**Dnase2b (Deoxyribonuclease-2-beta) in Mus musculus**

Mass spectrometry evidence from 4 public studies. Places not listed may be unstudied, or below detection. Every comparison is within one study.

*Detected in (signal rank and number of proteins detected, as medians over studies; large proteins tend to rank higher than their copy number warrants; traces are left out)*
* seminal vesicle fluid  rank 18 of 530 (2 studies, 14 to 21)
* lens fiber cells  rank 710 of 2300 (1 study)

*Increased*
* postnatal day 1 vs embryonic day 15.5, wild type, in whole lenses of postnatal day 1 C57BL/6J mice vs whole lenses of embryonic day 15.5 C57BL/6J mice: 1.7× (n=3)
* postnatal day 30 vs postnatal day 1, wild type, in whole lenses of postnatal day 30 C57BL/6J mice vs whole lenses of postnatal day 1 C57BL/6J mice: 1.7× (n=3)